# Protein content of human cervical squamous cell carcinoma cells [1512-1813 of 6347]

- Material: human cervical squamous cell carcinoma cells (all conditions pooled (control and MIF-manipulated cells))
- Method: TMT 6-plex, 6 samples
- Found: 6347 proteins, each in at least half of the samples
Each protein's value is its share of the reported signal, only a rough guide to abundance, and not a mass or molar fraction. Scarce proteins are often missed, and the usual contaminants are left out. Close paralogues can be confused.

gene_name,accession,description,amount (%)
ATP6V1H,Q9UI12,V-type proton ATPase subunit H,0.02
NSDHL,Q15738,"Sterol-4-alpha-carboxylate 3-dehydrogenase, decarboxylating",0.02
CTSA,ENSP00000361562.3,,0.02
THEM6,Q8WUY1,Protein THEM6,0.02
HMBS,ENSP00000486176.1,,0.02
ZFYVE16,Q7Z3T8,Zinc finger FYVE domain-containing protein 16,0.02
AGFG1,P52594,Arf-GAP domain and FG repeat-containing protein 1,0.02
TOMM40,O96008,Mitochondrial import receptor subunit TOM40 homolog,0.02
UBAP2,Q5T6F2,Ubiquitin-associated protein 2,0.02
POLR1B,Q9H9Y6,DNA-directed RNA polymerase I subunit RPA2,0.02
SLC25A5,P05141,ADP/ATP translocase 2,0.02
MMS19,Q96T76,MMS19 nucleotide excision repair protein homolog,0.02
GRN,P28799,Progranulin,0.02
PSMB3,P49720,Proteasome subunit beta type-3,0.02
WNK1,Q9H4A3,Serine/threonine-protein kinase WNK1,0.02
SPG7,Q9UQ90,Mitochondrial inner membrane m-AAA protease component paraplegin,0.02
SMARCA4,ENSP00000397783.3,,0.02
ARHGAP1,Q07960,Rho GTPase-activating protein 1,0.02
SCML2,Q9UQR0,Sex comb on midleg-like protein 2,0.02
DHX57,Q6P158,Putative ATP-dependent RNA helicase DHX57,0.02
OPTN,Q96CV9,Optineurin,0.02
CTSC,P53634,Dipeptidyl peptidase 1,0.02
MOCOS,Q96EN8,Molybdenum cofactor sulfurase,0.02
TUBB,P07437,Tubulin beta chain,0.02
XRCC1,P18887,DNA repair protein XRCC1,0.02
POLD2,P49005,DNA polymerase delta subunit 2,0.02
C3,P01024,Complement C3,0.02
ETFDH,Q16134,"Electron transfer flavoprotein-ubiquinone oxidoreductase, mitochondrial",0.02
GOPC,Q9HD26,Golgi-associated PDZ and coiled-coil motif-containing protein,0.019
CDC37,Q16543,Hsp90 co-chaperone Cdc37,0.019
NCAPH,Q15003,Condensin complex subunit 2,0.019
EIF4A2,Q14240,Eukaryotic initiation factor 4A-II,0.019
ATP6V0A1,Q93050,V-type proton ATPase 116 kDa subunit a 1,0.019
ACADM,ENSP00000359871.5,,0.019
ANAPC1,Q9H1A4,Anaphase-promoting complex subunit 1,0.019
TNS3,Q68CZ2,Tensin-3,0.019
PRMT3,O60678,Protein arginine N-methyltransferase 3,0.019
ASAH1,Q13510,Acid ceramidase,0.019
WDR82,Q6UXN9,WD repeat-containing protein 82,0.019
SART1,O43290,U4/U6.U5 tri-snRNP-associated protein 1,0.019
PDHB,P11177,"Pyruvate dehydrogenase E1 component subunit beta, mitochondrial",0.019
GPX8,Q8TED1,Probable glutathione peroxidase 8,0.019
AC245033.1,ENSP00000454786.2,,0.019
SMC5,Q8IY18,Structural maintenance of chromosomes protein 5,0.019
GRB2,P62993,Growth factor receptor-bound protein 2,0.019
NAP1L4,Q99733,Nucleosome assembly protein 1-like 4,0.019
COX5A,P20674,"Cytochrome c oxidase subunit 5A, mitochondrial",0.019
DNAJB11,Q9UBS4,DnaJ homolog subfamily B member 11,0.019
CPM,P14384,Carboxypeptidase M,0.019
MAP1S,Q66K74,Microtubule-associated protein 1S,0.019
DUSP3,P51452,Dual specificity protein phosphatase 3,0.019
AIP,O00170,AH receptor-interacting protein,0.019
AHCYL1,O43865,S-adenosylhomocysteine hydrolase-like protein 1,0.019
TBCA,ENSP00000429083.1,,0.019
MRPL39,Q9NYK5,Large ribosomal subunit protein mL39,0.019
GNAS,Q5JWF2,Guanine nucleotide-binding protein G(s) subunit alpha isoforms XLas,0.019
PCID2,Q5JVF3,PCI domain-containing protein 2,0.019
PAIP1,Q9H074,Polyadenylate-binding protein-interacting protein 1,0.019
NUP88,Q99567,Nuclear pore complex protein Nup88,0.019
GNPAT,O15228,Dihydroxyacetone phosphate acyltransferase,0.019
NDUFA4,O00483,Cytochrome c oxidase subunit NDUFA4,0.019
SGTA,O43765,Small glutamine-rich tetratricopeptide repeat-containing protein alpha,0.019
RBMX,P38159,"RNA-binding motif protein, X chromosome",0.019
S100A6,P06703,Protein S100-A6,0.019
CAPZA1,P52907,F-actin-capping protein subunit alpha-1,0.019
SRRM1,ENSP00000363510.3,,0.019
REEP5,Q00765,Receptor expression-enhancing protein 5,0.019
SNRNP40,Q96DI7,U5 small nuclear ribonucleoprotein 40 kDa protein,0.019
ATXN10,Q9UBB4,Ataxin-10,0.019
VDAC1,P21796,Non-selective voltage-gated ion channel VDAC1,0.019
DHX36,Q9H2U1,ATP-dependent DNA/RNA helicase DHX36,0.019
ERGIC1,Q969X5,Endoplasmic reticulum-Golgi intermediate compartment protein 1,0.019
KIF21A,Q7Z4S6,Kinesin-like protein KIF21A,0.019
FAM50A,Q14320,Protein FAM50A,0.019
PIK3R4,Q99570,Phosphoinositide 3-kinase regulatory subunit 4,0.019
CPD,O75976,Carboxypeptidase D,0.019
PRCP,P42785,Lysosomal Pro-X carboxypeptidase,0.019
UBE3C,Q15386,Ubiquitin-protein ligase E3C,0.019
LLGL1,ENSP00000492144.1,,0.019
RPL31,P62899,Large ribosomal subunit protein eL31,0.019
PYCR2,Q96C36,Pyrroline-5-carboxylate reductase 2,0.019
CDK5,Q00535,Cyclin-dependent kinase 5,0.019
AAAS,Q9NRG9,Aladin,0.019
TERF2IP,Q9NYB0,Telomeric repeat-binding factor 2-interacting protein 1,0.019
RDH11,Q8TC12,Retinol dehydrogenase 11,0.019
LBR,Q14739,Delta(14)-sterol reductase LBR,0.019
DNAAF10,Q96MX6,Dynein axonemal assembly factor 10,0.019
NPEPL1,Q8NDH3,Probable aminopeptidase NPEPL1,0.019
CBSL,ENSP00000485527.1,,0.019
SRSF3,P84103,Serine/arginine-rich splicing factor 3,0.019
BRAT1,Q6PJG6,Integrator complex assembly factor BRAT1,0.019
EIF5A,P63241,Eukaryotic translation initiation factor 5A-1,0.019
ATG7,O95352,Ubiquitin-like modifier-activating enzyme ATG7,0.019
NDUFS2,O75306,"NADH dehydrogenase [ubiquinone] iron-sulfur protein 2, mitochondrial",0.019
VPS11,ENSP00000485929.1,,0.019
PHKB,Q93100,Phosphorylase b kinase regulatory subunit beta,0.019
RFC3,P40938,Replication factor C subunit 3,0.019
CCDC22,O60826,Coiled-coil domain-containing protein 22,0.019
CARS2,Q9HA77,"Probable cysteine--tRNA ligase, mitochondrial",0.019
PURB,Q96QR8,Transcriptional regulator protein Pur-beta,0.019
SCYL1,Q96KG9,N-terminal kinase-like protein,0.019
SEPHS1,P49903,"Selenide, water dikinase 1",0.019
RPS16,P62249,Small ribosomal subunit protein uS9,0.019
MAP2K1,Q02750,Dual specificity mitogen-activated protein kinase kinase 1,0.018
ARF4,P18085,ADP-ribosylation factor 4,0.018
ADD1,P35611,Alpha-adducin,0.018
PGP,A6NDG6,Glycerol-3-phosphate phosphatase,0.018
PARP14,Q460N5,Protein mono-ADP-ribosyltransferase PARP14,0.018
PATL1,Q86TB9,Protein PAT1 homolog 1,0.018
CMPK1,P30085,UMP-CMP kinase,0.018
DCTN2,Q13561,Dynactin subunit 2,0.018
HSD17B11,Q8NBQ5,Estradiol 17-beta-dehydrogenase 11,0.018
TMTC3,Q6ZXV5,Protein O-mannosyl-transferase TMTC3,0.018
HNRNPLL,Q8WVV9,Heterogeneous nuclear ribonucleoprotein L-like,0.018
TFB2M,Q9H5Q4,"Dimethyladenosine transferase 2, mitochondrial",0.018
NEMF,O60524,Ribosome quality control complex subunit NEMF,0.018
PPP6C,O00743,Serine/threonine-protein phosphatase 6 catalytic subunit,0.018
TXNDC12,O95881,Thioredoxin domain-containing protein 12,0.018
NELFCD,ENSP00000473290.1,,0.018
LDLR,ENSP00000252444.5,,0.018
PLPBP,O94903,Pyridoxal phosphate homeostasis protein,0.018
CD2AP,Q9Y5K6,CD2-associated protein,0.018
NACA,E9PAV3,"Nascent polypeptide-associated complex subunit alpha, muscle-specific form",0.018
IPO11,Q9UI26,Importin-11,0.018
IRF2BPL,Q9H1B7,Probable E3 ubiquitin-protein ligase IRF2BPL,0.018
UBE2L3,P68036,Ubiquitin-conjugating enzyme E2 L3,0.018
DHX38,Q92620,Pre-mRNA-splicing factor ATP-dependent RNA helicase PRP16,0.018
RRP1,P56182,Ribosomal RNA processing protein 1 homolog A,0.018
UBAP2L,Q14157,Ubiquitin-associated protein 2-like,0.018
BCCIP,Q9P287,BRCA2 and CDKN1A-interacting protein,0.018
SLC44A2,Q8IWA5,Choline transporter-like protein 2,0.018
MCU,Q8NE86,"Calcium uniporter protein, mitochondrial",0.018
ALDH1B1,P30837,"Aldehyde dehydrogenase X, mitochondrial",0.018
CLPTM1,O96005,Putative lipid scramblase CLPTM1,0.018
DHCR7,Q9UBM7,7-dehydrocholesterol reductase,0.018
HARS2,ENSP00000493571.1,,0.018
MTHFD1L,ENSP00000478253.1,,0.018
DDX41,Q9UJV9,Probable ATP-dependent RNA helicase DDX41,0.018
UCHL5,ENSP00000356421.4,,0.018
RPS24,P62847,Small ribosomal subunit protein eS24,0.018
USP48,Q86UV5,Ubiquitin carboxyl-terminal hydrolase 48,0.018
RPA2,P15927,Replication protein A 32 kDa subunit,0.018
KDM2A,Q9Y2K7,Lysine-specific demethylase 2A,0.018
FAM98B,Q52LJ0,Protein FAM98B,0.018
RPL14,P50914,Large ribosomal subunit protein eL14,0.018
GNS,ENSP00000438497.1,,0.018
FUCA1,P04066,Tissue alpha-L-fucosidase,0.018
SAP18,O00422,Histone deacetylase complex subunit SAP18,0.018
IGF2BP1,Q9NZI8,Insulin-like growth factor 2 mRNA-binding protein 1,0.018
CDC27,P30260,Cell division cycle protein 27 homolog,0.018
SARS2,Q9NP81,"Serine--tRNA ligase, mitochondrial",0.018
ANO6,Q4KMQ2,Anoctamin-6,0.018
NT5C3A,ENSP00000242210.8,,0.018
DPM1,ENSP00000360640.4,,0.018
YWHAG,P61981,14-3-3 protein gamma,0.018
TOR1AIP1,Q5JTV8,Torsin-1A-interacting protein 1,0.018
POLDIP2,Q9Y2S7,Polymerase delta-interacting protein 2,0.018
AKR7A2,O43488,Aflatoxin B1 aldehyde reductase member 2,0.018
PSMD9,O00233,26S proteasome non-ATPase regulatory subunit 9,0.018
GABPA,Q06546,GA-binding protein alpha chain,0.018
TMED7,Q9Y3B3,Transmembrane emp24 domain-containing protein 7,0.018
ZC3HC1,Q86WB0,Zinc finger C3HC-type protein 1,0.018
TOMM5,ENSP00000384411.3,,0.018
MCTS1,Q9ULC4,Malignant T-cell-amplified sequence 1,0.018
NEDD4,P46934,E3 ubiquitin-protein ligase NEDD4,0.018
SNRPA1,P09661,U2 small nuclear ribonucleoprotein A',0.018
SUPV3L1,Q8IYB8,"ATP-dependent RNA helicase SUPV3L1, mitochondrial",0.018
ERLIN2,ENSP00000276461.5,,0.018
HIBCH,Q6NVY1,"3-hydroxyisobutyryl-CoA hydrolase, mitochondrial",0.018
NME1-NME2,ENSP00000451932.1,,0.018
GNL2,Q13823,Nucleolar GTP-binding protein 2,0.018
CSNK2B,ENSP00000396772.2,,0.018
PIEZO1,Q92508,Piezo-type mechanosensitive ion channel component 1,0.018
TM9SF2,Q99805,Transmembrane 9 superfamily member 2,0.018
SMARCD2,Q92925,SWI/SNF-related matrix-associated actin-dependent regulator of chromatin subfamily D member 2,0.018
SLC1A5,Q15758,Neutral amino acid transporter B(0),0.018
EIF2B4,ENSP00000429323.1,,0.018
FARSA,Q9Y285,Phenylalanine--tRNA ligase alpha subunit,0.018
MAP2K3,P46734,Dual specificity mitogen-activated protein kinase kinase 3,0.018
GOLGA1,Q92805,Golgin subfamily A member 1,0.018
DPP7,Q9UHL4,Dipeptidyl peptidase 2,0.018
ERH,P84090,Enhancer of rudimentary homolog,0.018
PMM2,O15305,Phosphomannomutase 2,0.018
MYDGF,Q969H8,Myeloid-derived growth factor,0.018
TRIO,O75962,Triple functional domain protein,0.018
MCAM,P43121,Cell surface glycoprotein MUC18,0.018
LUZP1,ENSP00000393460.1,,0.018
GNAO1,P09471,Guanine nucleotide-binding protein G(o) subunit alpha,0.018
GSDMD,ENSP00000486410.1,,0.018
SLC25A10,Q9UBX3,Mitochondrial dicarboxylate carrier,0.018
CTCF,P49711,Transcriptional repressor CTCF,0.018
SUGP1,Q8IWZ8,SURP and G-patch domain-containing protein 1,0.018
LPCAT1,Q8NF37,Lysophosphatidylcholine acyltransferase 1,0.018
LZIC,Q8WZA0,Protein LZIC,0.018
RBM8A,Q9Y5S9,RNA-binding protein 8A,0.018
WTAP,Q15007,Pre-mRNA-splicing regulator WTAP,0.018
LLGL2,Q6P1M3,LLGL scribble cell polarity complex component 2,0.018
GLUL,ENSP00000494022.1,,0.018
AKR1C3,P42330,Aldo-keto reductase family 1 member C3,0.018
ABCB7,ENSP00000496526.1,,0.018
ITCH,Q96J02,E3 ubiquitin-protein ligase Itchy homolog,0.018
THUMPD1,Q9NXG2,THUMP domain-containing protein 1,0.018
GPHN,ENSP00000438404.1,,0.018
DCK,P27707,Deoxycytidine kinase,0.018
SPR,P35270,Sepiapterin reductase,0.018
SRSF7,Q16629,Serine/arginine-rich splicing factor 7,0.018
PRDX4,Q13162,Peroxiredoxin-4,0.018
FNTA,P49354,Protein farnesyltransferase/geranylgeranyltransferase type-1 subunit alpha,0.018
AP1M1,Q9BXS5,AP-1 complex subunit mu-1,0.018
PRPF38B,Q5VTL8,Pre-mRNA-splicing factor 38B,0.017
FOXK1,P85037,Forkhead box protein K1,0.017
ALG2,Q9H553,"Alpha-1,3/1,6-mannosyltransferase ALG2",0.017
ZC3H18,ENSP00000416951.2,,0.017
NUSAP1,Q9BXS6,Nucleolar and spindle-associated protein 1,0.017
ANKRD28,O15084,Serine/threonine-protein phosphatase 6 regulatory ankyrin repeat subunit A,0.017
CARHSP1,Q9Y2V2,Calcium-regulated heat-stable protein 1,0.017
H6PD,O95479,GDH/6PGL endoplasmic bifunctional protein,0.017
LRRFIP1,Q32MZ4,Leucine-rich repeat flightless-interacting protein 1,0.017
RPL11,P62913,Large ribosomal subunit protein uL5,0.017
MPST,P25325,3-mercaptopyruvate sulfurtransferase,0.017
OXSR1,O95747,Serine/threonine-protein kinase OSR1,0.017
RIMOC1,A6NDU8,RAB7A-interacting MON1-CCZ1 complex subunit 1,0.017
HERC5,Q9UII4,E3 ISG15--protein ligase HERC5,0.017
ARPIN-AP3S2,ENSP00000381377.3,,0.017
RPAP3,Q9H6T3,RNA polymerase II-associated protein 3,0.017
TMX1,Q9H3N1,Thioredoxin-related transmembrane protein 1,0.017
HNRNPH2,P55795,Heterogeneous nuclear ribonucleoprotein H2,0.017
RABGGTA,Q92696,Geranylgeranyl transferase type-2 subunit alpha,0.017
SCCPDH,Q8NBX0,Saccharopine dehydrogenase-like oxidoreductase,0.017
APPL1,Q9UKG1,DCC-interacting protein 13-alpha,0.017
DOCK1,Q14185,Dedicator of cytokinesis protein 1,0.017
ANAPC5,Q9UJX4,Anaphase-promoting complex subunit 5,0.017
DDX20,Q9UHI6,Probable ATP-dependent RNA helicase DDX20,0.017
CHAF1B,Q13112,Chromatin assembly factor 1 subunit B,0.017
EIF2B5,ENSP00000498164.1,,0.017
PARVA,Q9NVD7,Alpha-parvin,0.017
HCCS,P53701,Holocytochrome c-type synthase,0.017
ZNF598,ENSP00000455308.2,,0.017
RBM27,Q9P2N5,RNA-binding protein 27,0.017
SEC24D,O94855,Protein transport protein Sec24D,0.017
RPL24,P83731,Large ribosomal subunit protein eL24,0.017
SMARCE1,Q969G3,SWI/SNF-related matrix-associated actin-dependent regulator of chromatin subfamily E member 1,0.017
RPL27A,P46776,Large ribosomal subunit protein uL15,0.017
DCXR,Q7Z4W1,L-xylulose reductase,0.017
NHERF1,O14745,Na(+)/H(+) exchange regulatory cofactor NHE-RF1,0.017
CDV3,Q9UKY7,Protein CDV3 homolog,0.017
RPL37A,P61513,Large ribosomal subunit protein eL43,0.017
HMGCL,P35914,"Hydroxymethylglutaryl-CoA lyase, mitochondrial",0.017
RBM26,Q5T8P6,RNA-binding protein 26,0.017
PFKFB2,O60825,"6-phosphofructo-2-kinase/fructose-2,6-bisphosphatase 2",0.017
PLS1,Q14651,Plastin-1,0.017
SORD,Q00796,Sorbitol dehydrogenase,0.017
HECTD1,ENSP00000484981.1,,0.017
TAF15,Q92804,TATA-binding protein-associated factor 2N,0.017
CYB5R1,Q9UHQ9,NADH-cytochrome b5 reductase 1,0.017
CASP1,P29466,Caspase-1,0.017
EXOC4,Q96A65,Exocyst complex component 4,0.017
TARDBP,Q13148,TAR DNA-binding protein 43,0.017
LCMT1,Q9UIC8,Leucine carboxyl methyltransferase 1,0.017
HMOX2,ENSP00000477572.1,,0.017
PWP2,Q15269,Periodic tryptophan protein 2 homolog,0.017
S100P,P25815,Protein S100-P,0.017
GNPDA1,P46926,Glucosamine-6-phosphate deaminase 1,0.017
MRPL44,Q9H9J2,Large ribosomal subunit protein mL44,0.017
PTPN9,P43378,Tyrosine-protein phosphatase non-receptor type 9,0.017
CAV1,Q03135,Caveolin-1,0.017
LSG1,Q9H089,Large subunit GTPase 1 homolog,0.017
GGCT,O75223,Gamma-glutamylcyclotransferase,0.017
NUDT5,ENSP00000368219.3,,0.017
LEMD3,Q9Y2U8,Inner nuclear membrane protein Man1,0.017
COPS5,Q92905,COP9 signalosome complex subunit 5,0.017
ZWILCH,Q9H900,Protein zwilch homolog,0.017
DIP2A,ENSP00000498874.1,,0.017
TOR1AIP2,Q8NFQ8,Torsin-1A-interacting protein 2,0.017
CCDC127,Q96BQ5,Coiled-coil domain-containing protein 127,0.017
TST,Q16762,Thiosulfate sulfurtransferase,0.017
DLG5,Q8TDM6,Disks large homolog 5,0.017
PRIM2,P49643,DNA primase large subunit,0.017
ACAP2,Q15057,"Arf-GAP with coiled-coil, ANK repeat and PH domain-containing protein 2",0.017
ACSF2,Q96CM8,"Medium-chain acyl-CoA ligase ACSF2, mitochondrial",0.017
GGT1,ENSP00000456090.1,,0.017
TPM1,P09493,Tropomyosin alpha-1 chain,0.017
YME1L1,Q96TA2,ATP-dependent zinc metalloprotease YME1L1,0.017
ARF1,P84077,ADP-ribosylation factor 1,0.017
RFC1,P35251,Replication factor C subunit 1,0.017
UTP4,ENSP00000456709.1,,0.017
IL18,Q14116,Interleukin-18,0.017
PHF6,ENSP00000487420.1,,0.017
APIP,Q96GX9,Methylthioribulose-1-phosphate dehydratase,0.017
HERC1,Q15751,Probable E3 ubiquitin-protein ligase HERC1,0.017
DSG2,Q14126,Desmoglein-2,0.017
EBNA1BP2,ENSP00000407323.2,,0.017
TMED4,Q7Z7H5,Transmembrane emp24 domain-containing protein 4,0.017
CISD2,Q8N5K1,CDGSH iron-sulfur domain-containing protein 2,0.017
XPNPEP3,Q9NQH7,Xaa-Pro aminopeptidase 3,0.017
SPTLC1,O15269,Serine palmitoyltransferase 1,0.017
DHRS1,Q96LJ7,Dehydrogenase/reductase SDR family member 1,0.017
HEBP2,Q9Y5Z4,Heme-binding protein 2,0.017
HSPA14,Q0VDF9,Heat shock 70 kDa protein 14,0.017
UCHL3,P15374,Ubiquitin carboxyl-terminal hydrolase isozyme L3,0.017
LARP7,Q4G0J3,La-related protein 7,0.017
POLR3C,Q9BUI4,DNA-directed RNA polymerase III subunit RPC3,0.017